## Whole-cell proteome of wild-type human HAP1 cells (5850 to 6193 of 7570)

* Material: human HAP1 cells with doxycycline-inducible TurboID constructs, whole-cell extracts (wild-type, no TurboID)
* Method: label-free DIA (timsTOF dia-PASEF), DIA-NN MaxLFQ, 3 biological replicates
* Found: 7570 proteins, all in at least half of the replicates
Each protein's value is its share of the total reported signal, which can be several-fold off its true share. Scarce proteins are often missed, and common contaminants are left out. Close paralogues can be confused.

| Rank | Gene | Protein name | Share (ppm) | Seen in |
| --- | --- | --- | --- | --- |
| 5850 | CENPC | Centromere protein C | 13 | 3/3 |
| 5851 | IFT52 | Intraflagellar transport protein 52 homolog | 13 | 3/3 |
| 5852 | GPSM2 | G-protein-signaling modulator 2 | 13 | 3/3 |
| 5853 | NDUFAF7 | Protein arginine methyltransferase NDUFAF7, mitochondrial | 13 | 3/3 |
| 5854 | SMARCA2 | SWI/SNF-related matrix-associated actin-dependent regulator of chromatin subfamily A member 2 | 13 | 3/3 |
| 5855 | PRPF18 | Pre-mRNA-splicing factor 18 | 13 | 3/3 |
| 5856 | NDUFB7 | NADH dehydrogenase [ubiquinone] 1 beta subcomplex subunit 7 | 13 | 3/3 |
| 5857 | HMGN3 | High mobility group nucleosome-binding domain-containing protein 3 | 13 | 3/3 |
| 5858 | LRIF1 | Ligand-dependent nuclear receptor-interacting factor 1 | 13 | 3/3 |
| 5859 | RAB2B | Ras-related protein Rab-2B | 13 | 3/3 |
| 5860 | KXD1 | KxDL motif-containing protein 1 | 13 | 3/3 |
| 5861 | MLYCD | Malonyl-CoA decarboxylase, mitochondrial | 13 | 3/3 |
| 5862 | SEC22A | Vesicle-trafficking protein SEC22a | 13 | 3/3 |
| 5863 | SIX3 | Homeobox protein SIX3 | 13 | 3/3 |
| 5864 | MECR | Enoyl-[acyl-carrier-protein] reductase, mitochondrial | 13 | 3/3 |
| 5865 | FXN | Frataxin, mitochondrial | 13 | 3/3 |
| 5866 | SPAG1 | Sperm-associated antigen 1 | 13 | 3/3 |
| 5867 | IPO13 | Importin-13 | 13 | 3/3 |
| 5868 | ZBTB43 | Zinc finger and BTB domain-containing protein 43 | 13 | 3/3 |
| 5869 | BRMS1L | Breast cancer metastasis-suppressor 1-like protein | 13 | 3/3 |
| 5870 | C9orf72 | Guanine nucleotide exchange factor C9orf72 | 13 | 3/3 |
| 5871 | MTFP1 | Mitochondrial fission process protein 1 | 13 | 3/3 |
| 5872 | MTRES1 | Mitochondrial transcription rescue factor 1 | 13 | 3/3 |
| 5873 | L3MBTL2 | Lethal(3)malignant brain tumor-like protein 2 | 13 | 3/3 |
| 5874 | GAB1 | GRB2-associated-binding protein 1 | 13 | 3/3 |
| 5875 | GBA2 | Non-lysosomal glucosylceramidase | 13 | 3/3 |
| 5876 | PIAS1 | E3 SUMO-protein ligase PIAS1 | 13 | 3/3 |
| 5877 | MRTFB | Myocardin-related transcription factor B | 13 | 3/3 |
| 5878 | ZNF195 | Zinc finger protein 195 | 13 | 3/3 |
| 5879 | JAGN1 | Protein jagunal homolog 1 | 13 | 3/3 |
| 5880 | MAN1A1 | Mannosyl-oligosaccharide 1,2-alpha-mannosidase IA | 13 | 3/3 |
| 5881 | DNMT3B | DNA (cytosine-5)-methyltransferase 3B | 13 | 3/3 |
| 5882 | CCDC91 | Coiled-coil domain-containing protein 91 | 13 | 3/3 |
| 5883 | SYT2 | Synaptotagmin-2 | 13 | 3/3 |
| 5884 | ITGB1BP1 | Integrin beta-1-binding protein 1 | 13 | 3/3 |
| 5885 | OTUD7B | OTU domain-containing protein 7B | 13 | 3/3 |
| 5886 | RBCK1 | RanBP-type and C3HC4-type zinc finger-containing protein 1 | 13 | 3/3 |
| 5887 | TAF5L | TAF5-like RNA polymerase II p300/CBP-associated factor-associated factor 65 kDa subunit 5L | 13 | 3/3 |
| 5888 | PDCD7 | Programmed cell death protein 7 | 13 | 3/3 |
| 5889 | TRAPPC6A | Trafficking protein particle complex subunit 6A | 13 | 3/3 |
| 5890 | ZNF451 | E3 SUMO-protein ligase ZNF451 | 13 | 3/3 |
| 5891 | SPOP | Speckle-type POZ protein | 13 | 3/3 |
| 5892 | MCEE | Methylmalonyl-CoA epimerase, mitochondrial | 13 | 3/3 |
| 5893 | RAD54L2 | Helicase ARIP4 | 13 | 3/3 |
| 5894 | C7orf25 | UPF0415 protein C7orf25 | 13 | 3/3 |
| 5895 | WRAP73 | WD repeat-containing protein WRAP73 | 13 | 3/3 |
| 5896 | RICTOR | Rapamycin-insensitive companion of mTOR | 13 | 3/3 |
| 5897 | TBP | TATA-box-binding protein | 13 | 3/3 |
| 5898 | TPRG1L | Tumor protein p63-regulated gene 1-like protein | 13 | 3/3 |
| 5899 | TANC1 | Protein TANC1 | 12 | 3/3 |
| 5900 | TGOLN2 | Trans-Golgi network integral membrane protein 2 | 12 | 3/3 |
| 5901 | RAB11FIP2 | Rab11 family-interacting protein 2 | 12 | 3/3 |
| 5902 | GLUL | Glutamine synthetase | 12 | 3/3 |
| 5903 | EPS8 | Epidermal growth factor receptor kinase substrate 8 | 12 | 3/3 |
| 5904 | ANKRD39 | Ankyrin repeat domain-containing protein 39 | 12 | 3/3 |
| 5905 | SENP5 | Sentrin-specific protease 5 | 12 | 3/3 |
| 5906 | RAD17 | Cell cycle checkpoint protein RAD17 | 12 | 3/3 |
| 5907 | SLC25A17 | Peroxisomal membrane protein PMP34 | 12 | 3/3 |
| 5908 | DNAJC6 | Auxilin | 12 | 3/3 |
| 5909 | DHX32 | Putative pre-mRNA-splicing factor ATP-dependent RNA helicase DHX32 | 12 | 3/3 |
| 5910 | MTF2 | Metal-response element-binding transcription factor 2 | 12 | 3/3 |
| 5911 | TRAPPC10 | Trafficking protein particle complex subunit 10 | 12 | 3/3 |
| 5912 | ODR4 | Protein odr-4 homolog | 12 | 3/3 |
| 5913 | ACSF2 | Medium-chain acyl-CoA ligase ACSF2, mitochondrial | 12 | 3/3 |
| 5914 | STON1 | Stonin-1 | 12 | 3/3 |
| 5915 | RPS6KA5 | Ribosomal protein S6 kinase alpha-5 | 12 | 3/3 |
| 5916 | NRBP2 | Nuclear receptor-binding protein 2 | 12 | 3/3 |
| 5917 | CYP20A1 | Cytochrome P450 20A1 | 12 | 3/3 |
| 5918 | ELOVL4 | Very long chain fatty acid elongase 4 | 12 | 3/3 |
| 5919 | CPTP | Ceramide-1-phosphate transfer protein | 12 | 3/3 |
| 5920 | GLI2 | Zinc finger protein GLI2 | 12 | 3/3 |
| 5921 | PTPRK | Receptor-type tyrosine-protein phosphatase kappa | 12 | 3/3 |
| 5922 | TNRC18 | Trinucleotide repeat-containing gene 18 protein | 12 | 3/3 |
| 5923 | ZFTRAF1 | Zinc finger TRAF-type-containing protein 1 | 12 | 3/3 |
| 5924 | GSTM2 | Glutathione S-transferase Mu 2 | 12 | 3/3 |
| 5925 | MACO1 | Macoilin | 12 | 3/3 |
| 5926 | RFXANK | DNA-binding protein RFXANK | 12 | 3/3 |
| 5927 | RMC1 | Regulator of MON1-CCZ1 complex | 12 | 3/3 |
| 5928 | DDX28 | Probable ATP-dependent RNA helicase DDX28 | 12 | 3/3 |
| 5929 | DNAJC5 | DnaJ homolog subfamily C member 5 | 12 | 3/3 |
| 5930 | LDLRAP1 | Low density lipoprotein receptor adapter protein 1 | 12 | 3/3 |
| 5931 | SLMAP | Sarcolemmal membrane-associated protein | 12 | 3/3 |
| 5932 | TRIM71 | E3 ubiquitin-protein ligase TRIM71 | 12 | 3/3 |
| 5933 | C2orf69 | Mitochondrial protein C2orf69 | 12 | 3/3 |
| 5934 | TRAF7 | E3 ubiquitin-protein ligase TRAF7 | 12 | 3/3 |
| 5935 | MAPRE3 | Microtubule-associated protein RP/EB family member 3 | 12 | 3/3 |
| 5936 | ITGB5 | Integrin beta-5 | 12 | 3/3 |
| 5937 | SLIT2 | Slit homolog 2 protein | 12 | 3/3 |
| 5938 | H6PD | GDH/6PGL endoplasmic bifunctional protein | 12 | 3/3 |
| 5939 | PMM1 | Phosphomannomutase 1 | 12 | 3/3 |
| 5940 | AKT3 | RAC-gamma serine/threonine-protein kinase | 12 | 3/3 |
| 5941 | TUBE1 | Tubulin epsilon chain | 12 | 3/3 |
| 5942 | ADAM9 | Disintegrin and metalloproteinase domain-containing protein 9 | 12 | 3/3 |
| 5943 | GTPBP2 | GTP-binding protein 2 | 12 | 3/3 |
| 5944 | KIF18B | Kinesin-like protein KIF18B | 12 | 3/3 |
| 5945 | ADAM17 | Disintegrin and metalloproteinase domain-containing protein 17 | 12 | 3/3 |
| 5946 | PI15 | Peptidase inhibitor 15 | 12 | 3/3 |
| 5947 | ARHGAP12 | Rho GTPase-activating protein 12 | 12 | 3/3 |
| 5948 | DNMT3A | DNA (cytosine-5)-methyltransferase 3A | 12 | 3/3 |
| 5949 | SP3 | Transcription factor Sp3 | 12 | 3/3 |
| 5950 | USE1 | Vesicle transport protein USE1 | 12 | 3/3 |
| 5951 | NEMP1 | Nuclear envelope integral membrane protein 1 | 12 | 2/3 |
| 5952 | ATP2B4 | Plasma membrane calcium-transporting ATPase 4 | 12 | 3/3 |
| 5953 | E2F6 | Transcription factor E2F6 | 12 | 3/3 |
| 5954 | CCDC85B | Coiled-coil domain-containing protein 85B | 12 | 3/3 |
| 5955 | TCF3 | Transcription factor E2-alpha | 12 | 3/3 |
| 5956 | TUT4 | Terminal uridylyltransferase 4 | 12 | 3/3 |
| 5957 | FBXL19 | F-box/LRR-repeat protein 19 | 12 | 3/3 |
| 5958 | EML1 | Echinoderm microtubule-associated protein-like 1 | 12 | 3/3 |
| 5959 | KANSL1 | KAT8 regulatory NSL complex subunit 1 | 12 | 3/3 |
| 5960 | ATP2B2 | Plasma membrane calcium-transporting ATPase 2 | 12 | 3/3 |
| 5961 | FBH1 | F-box DNA helicase 1 | 12 | 3/3 |
| 5962 | WDR59 | GATOR2 complex protein WDR59 | 12 | 3/3 |
| 5963 | CTIF | CBP80/20-dependent translation initiation factor | 12 | 3/3 |
| 5964 | ERVK-24 | Endogenous retrovirus group K member 24 Gag polyprotein | 12 | 3/3 |
| 5965 | PBX1 | Pre-B-cell leukemia transcription factor 1 | 12 | 3/3 |
| 5966 | RP9 | Retinitis pigmentosa 9 protein | 12 | 3/3 |
| 5967 | FEM1A | Protein fem-1 homolog A | 12 | 3/3 |
| 5968 | MBOAT7 | Membrane-bound acylglycerophosphatidylinositol O-acyltransferase MBOAT7 | 12 | 3/3 |
| 5969 | FEZ1 | Fasciculation and elongation protein zeta-1 | 12 | 3/3 |
| 5970 | ZSCAN25 | Zinc finger and SCAN domain-containing protein 25 | 12 | 3/3 |
| 5971 | ING2 | Inhibitor of growth protein 2 | 12 | 3/3 |
| 5972 | IFT80 | Intraflagellar transport protein 80 homolog | 12 | 3/3 |
| 5973 | WASHC2A | WASH complex subunit 2A | 12 | 3/3 |
| 5974 | ADAT2 | tRNA-specific adenosine deaminase 2 | 12 | 3/3 |
| 5975 | ENGASE | Cytosolic endo-beta-N-acetylglucosaminidase | 12 | 3/3 |
| 5976 | ASF1A | Histone chaperone ASF1A | 12 | 3/3 |
| 5977 | MRPL2 | Large ribosomal subunit protein uL2m | 12 | 3/3 |
| 5978 | ARB2A | Cotranscriptional regulator ARB2A | 12 | 3/3 |
| 5979 | N4BP2 | NEDD4-binding protein 2 | 12 | 3/3 |
| 5980 | GPX3 | Glutathione peroxidase 3 | 12 | 2/3 |
| 5981 | DMAC2L | ATP synthase subunit s, mitochondrial | 12 | 3/3 |
| 5982 | ZNF185 | Zinc finger protein 185 | 12 | 3/3 |
| 5983 | PHC3 | Polyhomeotic-like protein 3 | 12 | 3/3 |
| 5984 | TMEM9 | Proton-transporting V-type ATPase complex assembly regulator TMEM9 | 12 | 3/3 |
| 5985 | DHODH | Dihydroorotate dehydrogenase (quinone), mitochondrial | 12 | 3/3 |
| 5986 | SMYD2 | N-lysine methyltransferase SMYD2 | 12 | 3/3 |
| 5987 | ERCC6 | DNA excision repair protein ERCC-6 | 12 | 3/3 |
| 5988 | CIR1 | Corepressor interacting with RBPJ 1 | 12 | 3/3 |
| 5989 | SSX2IP | Afadin- and alpha-actinin-binding protein | 12 | 3/3 |
| 5990 | C3orf38 | Uncharacterized protein C3orf38 | 12 | 3/3 |
| 5991 | ABITRAM | Protein Abitram | 12 | 3/3 |
| 5992 | MAGED4 | Melanoma-associated antigen D4 | 12 | 3/3 |
| 5993 | KBTBD6 | Kelch repeat and BTB domain-containing protein 6 | 12 | 3/3 |
| 5994 | DHRS3 | Short-chain dehydrogenase/reductase 3 | 12 | 3/3 |
| 5995 | SGO1 | Shugoshin 1 | 12 | 3/3 |
| 5996 | INTS15 | Integrator complex subunit 15 | 12 | 3/3 |
| 5997 | FIRRM | FIGNL1-interacting regulator of recombination and mitosis | 12 | 3/3 |
| 5998 | TWNK | Twinkle mtDNA helicase | 12 | 3/3 |
| 5999 | RREB1 | Ras-responsive element-binding protein 1 | 12 | 3/3 |
| 6000 | WBP4 | WW domain-binding protein 4 | 12 | 3/3 |
| 6001 | SIPA1L2 | Signal-induced proliferation-associated 1-like protein 2 | 12 | 3/3 |
| 6002 | NDUFAF8 | NADH dehydrogenase [ubiquinone] 1 alpha subcomplex assembly factor 8 | 12 | 3/3 |
| 6003 | ARL5B | ADP-ribosylation factor-like protein 5B | 12 | 3/3 |
| 6004 | METTL15 | 12S rRNA N(4)-cytidine methyltransferase METTL15 | 12 | 3/3 |
| 6005 | RPS6KB2 | Ribosomal protein S6 kinase beta-2 | 12 | 3/3 |
| 6006 | RAB6C | Ras-related protein Rab-6C | 12 | 3/3 |
| 6007 | USP40 | Ubiquitin carboxyl-terminal hydrolase 40 | 12 | 3/3 |
| 6008 | AGO1 | Protein argonaute-1 | 12 | 3/3 |
| 6009 | EPHA3 | Ephrin type-A receptor 3 | 12 | 3/3 |
| 6010 | SEPSECS | O-phosphoseryl-tRNA(Sec) selenium transferase | 12 | 3/3 |
| 6011 | PDE8A | High affinity cAMP-specific and IBMX-insensitive 3',5'-cyclic phosphodiesterase 8A | 12 | 3/3 |
| 6012 | METTL17 | Ribosome assembly protein METTL17, mitochondrial | 12 | 3/3 |
| 6013 | RAP2A | Ras-related protein Rap-2a | 12 | 3/3 |
| 6014 | ARRB1 | Beta-arrestin-1 | 12 | 3/3 |
| 6015 | EXTL3 | Exostosin-like 3 | 12 | 3/3 |
| 6016 | CCDC28A | Coiled-coil domain-containing protein 28A | 12 | 3/3 |
| 6017 | DNAL1 | Dynein axonemal light chain 1 | 12 | 3/3 |
| 6018 | SH3BP1 | SH3 domain-binding protein 1 | 12 | 3/3 |
| 6019 | HUS1 | Checkpoint protein HUS1 | 12 | 3/3 |
| 6020 | KLHDC2 | Kelch domain-containing protein 2 | 12 | 3/3 |
| 6021 | SLC25A20 | Mitochondrial carnitine/acylcarnitine carrier protein | 12 | 2/3 |
| 6022 | DNAJB14 | DnaJ homolog subfamily B member 14 | 12 | 3/3 |
| 6023 | ATF7 | Cyclic AMP-dependent transcription factor ATF-7 | 12 | 3/3 |
| 6024 | BORCS6 | BLOC-1-related complex subunit 6 | 12 | 3/3 |
| 6025 | CRTC2 | CREB-regulated transcription coactivator 2 | 12 | 3/3 |
| 6026 | SYDE1 | Rho GTPase-activating protein SYDE1 | 12 | 3/3 |
| 6027 | FAM219A | Protein FAM219A | 12 | 3/3 |
| 6028 | YIPF6 | Protein YIPF6 | 12 | 3/3 |
| 6029 | YBEY | Endoribonuclease YbeY | 12 | 3/3 |
| 6030 | ZCCHC4 | rRNA N(6)-adenosine-methyltransferase ZCCHC4 | 12 | 3/3 |
| 6031 | KDM1B | Lysine-specific histone demethylase 2 | 12 | 3/3 |
| 6032 | CENPO | Centromere protein O | 12 | 2/3 |
| 6033 | SPINT1 | Kunitz-type protease inhibitor 1 | 12 | 3/3 |
| 6034 | CHCHD6 | MICOS complex subunit MIC25 | 12 | 3/3 |
| 6035 | BTBD10 | BTB/POZ domain-containing protein 10 | 12 | 3/3 |
| 6036 | ERBIN | Erbin | 12 | 3/3 |
| 6037 | SMARCD3 | SWI/SNF-related matrix-associated actin-dependent regulator of chromatin subfamily D member 3 | 12 | 3/3 |
| 6038 | TRIM14 | Tripartite motif-containing protein 14 | 12 | 3/3 |
| 6039 | MEIOC | Meiosis-specific coiled-coil domain-containing protein MEIOC | 12 | 3/3 |
| 6040 | IFRD1 | Interferon-related developmental regulator 1 | 12 | 3/3 |
| 6041 | CDH10 | Cadherin-10 | 12 | 3/3 |
| 6042 | DENND6A | Protein DENND6A | 12 | 3/3 |
| 6043 | LRCH3 | DISP complex protein LRCH3 | 12 | 3/3 |
| 6044 | TEX30 | Testis-expressed protein 30 | 12 | 3/3 |
| 6045 | DYM | Dymeclin | 12 | 3/3 |
| 6046 | BTBD2 | BTB/POZ domain-containing protein 2 | 12 | 3/3 |
| 6047 | ULK3 | Serine/threonine-protein kinase ULK3 | 12 | 3/3 |
| 6048 | TBC1D7 | TBC1 domain family member 7 | 12 | 3/3 |
| 6049 | TYSND1 | Peroxisomal leader peptide-processing protease | 12 | 3/3 |
| 6050 | TATDN3 | Deoxyribonuclease TATDN3 | 11 | 3/3 |
| 6051 | GORAB | RAB6-interacting golgin | 11 | 3/3 |
| 6052 | INSR | Insulin receptor | 11 | 3/3 |
| 6053 | GMEB1 | Glucocorticoid modulatory element-binding protein 1 | 11 | 3/3 |
| 6054 | FAM118A | Protein FAM118A | 11 | 3/3 |
| 6055 | HOMEZ | Homeobox and leucine zipper protein Homez | 11 | 3/3 |
| 6056 | LNX2 | Ligand of Numb protein X 2 | 11 | 2/3 |
| 6057 | MANEA | Glycoprotein endo-alpha-1,2-mannosidase | 11 | 3/3 |
| 6058 | ABRAXAS1 | BRCA1-A complex subunit Abraxas 1 | 11 | 3/3 |
| 6059 | GEN1 | Flap endonuclease GEN homolog 1 | 11 | 3/3 |
| 6060 | BBS1 | BBSome complex member BBS1 | 11 | 3/3 |
| 6061 | RAB29 | Ras-related protein Rab-7L1 | 11 | 3/3 |
| 6062 | QSOX1 | Sulfhydryl oxidase 1 | 11 | 3/3 |
| 6063 | RNASEH1 | Ribonuclease H1 | 11 | 3/3 |
| 6064 | ERVK-5 | Endogenous retrovirus group K member 5 Gag polyprotein | 11 | 3/3 |
| 6065 | CBR4 | 3-oxoacyl-[acyl-carrier-protein] reductase | 11 | 3/3 |
| 6066 | WDSUB1 | WD repeat, SAM and U-box domain-containing protein 1 | 11 | 3/3 |
| 6067 | UXS1 | UDP-glucuronic acid decarboxylase 1 | 11 | 3/3 |
| 6068 | HOMER3 | Homer protein homolog 3 | 11 | 3/3 |
| 6069 | E2F3 | Transcription factor E2F3 | 11 | 3/3 |
| 6070 | OCLN | Occludin | 11 | 3/3 |
| 6071 | ARNT | Aryl hydrocarbon receptor nuclear translocator | 11 | 3/3 |
| 6072 | SIK2 | Serine/threonine-protein kinase SIK2 | 11 | 3/3 |
| 6073 | PLCD1 | 1-phosphatidylinositol 4,5-bisphosphate phosphodiesterase delta-1 | 11 | 3/3 |
| 6074 | MAP3K6 | Mitogen-activated protein kinase kinase kinase 6 | 11 | 3/3 |
| 6075 | GRAMD1A | Protein Aster-A | 11 | 3/3 |
| 6076 | ZBTB11 | Zinc finger and BTB domain-containing protein 11 | 11 | 3/3 |
| 6077 | GMEB2 | Glucocorticoid modulatory element-binding protein 2 | 11 | 3/3 |
| 6078 | MTERF4 | Transcription termination factor 4, mitochondrial | 11 | 3/3 |
| 6079 | MAU2 | MAU2 chromatid cohesion factor homolog | 11 | 3/3 |
| 6080 | RBMS2 | RNA-binding motif, single-stranded-interacting protein 2 | 11 | 3/3 |
| 6081 | CROT | Peroxisomal carnitine O-octanoyltransferase | 11 | 3/3 |
| 6082 | NCOA1 | Nuclear receptor coactivator 1 | 11 | 3/3 |
| 6083 | CHPF2 | Chondroitin sulfate glucuronyltransferase | 11 | 3/3 |
| 6084 | CD99L2 | CD99 antigen-like protein 2 | 11 | 3/3 |
| 6085 | NOCT | Nocturnin | 11 | 3/3 |
| 6086 | EPC2 | Enhancer of polycomb homolog 2 | 11 | 3/3 |
| 6087 | JMJD1C | Probable JmjC domain-containing histone demethylation protein 2C | 11 | 3/3 |
| 6088 | INPP5F | Phosphatidylinositide phosphatase SAC2 | 11 | 3/3 |
| 6089 | RRAS | Ras-related protein R-Ras | 11 | 3/3 |
| 6090 | ARVCF | Splicing regulator ARVCF | 11 | 3/3 |
| 6091 | UNK | RING finger protein unkempt homolog | 11 | 3/3 |
| 6092 | NDFIP1 | NEDD4 family-interacting protein 1 | 11 | 3/3 |
| 6093 | LRR1 | Leucine-rich repeat protein 1 | 11 | 3/3 |
| 6094 | PRR11 | Proline-rich protein 11 | 11 | 3/3 |
| 6095 | MRM1 | rRNA methyltransferase 1, mitochondrial | 11 | 3/3 |
| 6096 | KLHL13 | Kelch-like protein 13 | 11 | 3/3 |
| 6097 | TMEM209 | Transmembrane protein 209 | 11 | 3/3 |
| 6098 | USP37 | Ubiquitin carboxyl-terminal hydrolase 37 | 11 | 3/3 |
| 6099 | SGCE | Epsilon-sarcoglycan | 11 | 3/3 |
| 6100 | TRIM36 | E3 ubiquitin-protein ligase TRIM36 | 11 | 3/3 |
| 6101 | PUS7L | Pseudouridylate synthase PUS7L | 11 | 3/3 |
| 6102 | MGAT1 | Alpha-1,3-mannosyl-glycoprotein 2-beta-N-acetylglucosaminyltransferase | 11 | 3/3 |
| 6103 | BDH1 | D-beta-hydroxybutyrate dehydrogenase, mitochondrial | 11 | 3/3 |
| 6104 | UIMC1 | BRCA1-A complex subunit RAP80 | 11 | 3/3 |
| 6105 | YIPF2 | Protein YIPF2 | 11 | 3/3 |
| 6106 | PROSER1 | Proline and serine-rich protein 1 | 11 | 3/3 |
| 6107 | GALNS | N-acetylgalactosamine-6-sulfatase | 11 | 3/3 |
| 6108 | IPPK | Inositol-pentakisphosphate 2-kinase | 11 | 3/3 |
| 6109 | CADM4 | Cell adhesion molecule 4 | 11 | 3/3 |
| 6110 | CRY1 | Cryptochrome-1 | 11 | 3/3 |
| 6111 | TTC13 | Tetratricopeptide repeat protein 13 | 11 | 3/3 |
| 6112 | WDR81 | WD repeat-containing protein 81 | 11 | 3/3 |
| 6113 | DAZAP2 | DAZ-associated protein 2 | 11 | 3/3 |
| 6114 | TBC1D25 | TBC1 domain family member 25 | 11 | 3/3 |
| 6115 | COQ3 | Ubiquinone biosynthesis O-methyltransferase, mitochondrial | 11 | 3/3 |
| 6116 | VPS54 | Vacuolar protein sorting-associated protein 54 | 11 | 3/3 |
| 6117 | FOXP4 | Forkhead box protein P4 | 11 | 3/3 |
| 6118 | WDR17 | WD repeat-containing protein 17 | 11 | 2/3 |
| 6119 | AGFG2 | Arf-GAP domain and FG repeat-containing protein 2 | 11 | 3/3 |
| 6120 | DCAF4 | DDB1- and CUL4-associated factor 4 | 11 | 3/3 |
| 6121 | BCL7B | B-cell CLL/lymphoma 7 protein family member B | 11 | 3/3 |
| 6122 | CNNM3 | Metal transporter CNNM3 | 11 | 3/3 |
| 6123 | TSC22D4 | TSC22 domain family protein 4 | 11 | 3/3 |
| 6124 | DCAF16 | DDB1- and CUL4-associated factor 16 | 11 | 3/3 |
| 6125 | FOXC1 | Forkhead box protein C1 | 11 | 3/3 |
| 6126 | MVB12B | Multivesicular body subunit 12B | 11 | 3/3 |
| 6127 | ICMT | Protein-S-isoprenylcysteine O-methyltransferase | 11 | 3/3 |
| 6128 | TCF7L2 | Transcription factor 7-like 2 | 11 | 3/3 |
| 6129 | SDR39U1 | Epimerase family protein SDR39U1 | 11 | 3/3 |
| 6130 | SYT11 | Synaptotagmin-11 | 11 | 3/3 |
| 6131 | SMCR8 | Guanine nucleotide exchange protein SMCR8 | 11 | 3/3 |
| 6132 | WDR35 | WD repeat-containing protein 35 | 11 | 3/3 |
| 6133 | SLC38A2 | Sodium-coupled neutral amino acid symporter 2 | 11 | 3/3 |
| 6134 | NPRL3 | GATOR1 complex protein NPRL3 | 11 | 3/3 |
| 6135 | DENND2B | DENN domain-containing protein 2B | 11 | 3/3 |
| 6136 | MEIS2 | Homeobox protein Meis2 | 11 | 3/3 |
| 6137 | MED26 | Mediator of RNA polymerase II transcription subunit 26 | 11 | 3/3 |
| 6138 | TPRN | Taperin | 11 | 3/3 |
| 6139 | TPPP | Tubulin polymerization-promoting protein | 11 | 3/3 |
| 6140 | GPAT3 | Glycerol-3-phosphate acyltransferase 3 | 11 | 3/3 |
| 6141 | ASB1 | Ankyrin repeat and SOCS box protein 1 | 11 | 3/3 |
| 6142 | PARP12 | Protein mono-ADP-ribosyltransferase PARP12 | 11 | 3/3 |
| 6143 | SAV1 | Protein salvador homolog 1 | 11 | 2/3 |
| 6144 | ZFHX3 | Zinc finger homeobox protein 3 | 11 | 3/3 |
| 6145 | ATXN1L | Ataxin-1-like | 11 | 3/3 |
| 6146 | STK11 | Serine/threonine-protein kinase STK11 | 11 | 3/3 |
| 6147 | MSRB3 | Methionine-R-sulfoxide reductase B3 | 11 | 3/3 |
| 6148 | NR2F2 | COUP transcription factor 2 | 11 | 3/3 |
| 6149 | ZNF131 | Zinc finger protein 131 | 11 | 3/3 |
| 6150 | SUPT7L | STAGA complex 65 subunit gamma | 11 | 3/3 |
| 6151 | TRIML2 | Probable E3 ubiquitin-protein ligase TRIML2 | 11 | 3/3 |
| 6152 | BNIP2 | BCL2/adenovirus E1B 19 kDa protein-interacting protein 2 | 11 | 3/3 |
| 6153 | D2HGDH | D-2-hydroxyglutarate dehydrogenase, mitochondrial | 11 | 3/3 |
| 6154 | POLG2 | DNA polymerase subunit gamma-2 | 11 | 3/3 |
| 6155 | RALB | Ras-related protein Ral-B | 11 | 3/3 |
| 6156 | MED19 | Mediator of RNA polymerase II transcription subunit 19 | 11 | 3/3 |
| 6157 | ALKBH3 | Alpha-ketoglutarate-dependent dioxygenase alkB homolog 3 | 11 | 3/3 |
| 6158 | SDHAF2 | Succinate dehydrogenase assembly factor 2, mitochondrial | 11 | 3/3 |
| 6159 | PDF | Peptide deformylase, mitochondrial | 11 | 3/3 |
| 6160 | KIF18A | Kinesin-like protein KIF18A | 11 | 3/3 |
| 6161 | STIL | SCL-interrupting locus protein | 11 | 3/3 |
| 6162 | DOT1L | Histone-lysine N-methyltransferase, H3 lysine-79 specific | 11 | 3/3 |
| 6163 | CMTR2 | Cap-specific mRNA (nucleoside-2'-O-)-methyltransferase 2 | 11 | 3/3 |
| 6164 | GSTM3 | Glutathione S-transferase Mu 3 | 11 | 3/3 |
| 6165 | CLK2 | Dual specificity protein kinase CLK2 | 11 | 3/3 |
| 6166 | RGS19 | Regulator of G-protein signaling 19 | 11 | 3/3 |
| 6167 | CAMK1D | Calcium/calmodulin-dependent protein kinase type 1D | 11 | 3/3 |
| 6168 | EPHA7 | Ephrin type-A receptor 7 | 11 | 3/3 |
| 6169 | LIX1L | LIX1-like protein | 11 | 3/3 |
| 6170 | SERGEF | Secretion-regulating guanine nucleotide exchange factor | 11 | 3/3 |
| 6171 | MRTFA | Myocardin-related transcription factor A | 11 | 3/3 |
| 6172 | SOD2 | Superoxide dismutase [Mn], mitochondrial | 11 | 3/3 |
| 6173 | PIP4P2 | Type 2 phosphatidylinositol 4,5-bisphosphate 4-phosphatase | 11 | 3/3 |
| 6174 | RHBDD3 | Rhomboid domain-containing protein 3 | 11 | 3/3 |
| 6175 | VPS8 | Vacuolar protein sorting-associated protein 8 homolog | 11 | 3/3 |
| 6176 | EXD2 | Exonuclease 3'-5' domain-containing protein 2 | 11 | 3/3 |
| 6177 | SNX11 | Sorting nexin-11 | 11 | 3/3 |
| 6178 | SIK3 | Serine/threonine-protein kinase SIK3 | 11 | 3/3 |
| 6179 | MBIP | MAP3K12-binding inhibitory protein 1 | 11 | 3/3 |
| 6180 | RNF11 | RING finger protein 11 | 11 | 3/3 |
| 6181 | LSM10 | U7 snRNA-associated Sm-like protein LSm10 | 11 | 3/3 |
| 6182 | RNF31 | E3 ubiquitin-protein ligase RNF31 | 11 | 3/3 |
| 6183 | CCDC32 | Coiled-coil domain-containing protein 32 | 11 | 3/3 |
| 6184 | LPGAT1 | Acyl-CoA:lysophosphatidylglycerol acyltransferase 1 | 11 | 3/3 |
| 6185 | NCKAP5L | Nck-associated protein 5-like | 11 | 3/3 |
| 6186 | MEX3D | RNA-binding protein MEX3D | 11 | 3/3 |
| 6187 | MGST3 | Glutathione S-transferase 3, mitochondrial | 11 | 3/3 |
| 6188 | ITPKC | Inositol-trisphosphate 3-kinase C | 11 | 3/3 |
| 6189 | ZKSCAN1 | Zinc finger protein with KRAB and SCAN domains 1 | 11 | 3/3 |
| 6190 | MTRF1 | Peptide chain release factor 1, mitochondrial | 11 | 3/3 |
| 6191 | CAMK4 | Calcium/calmodulin-dependent protein kinase type IV | 11 | 3/3 |
| 6192 | TXNDC16 | Thioredoxin domain-containing protein 16 | 11 | 3/3 |
| 6193 | VWA8 | von Willebrand factor A domain-containing protein 8 | 11 | 3/3 |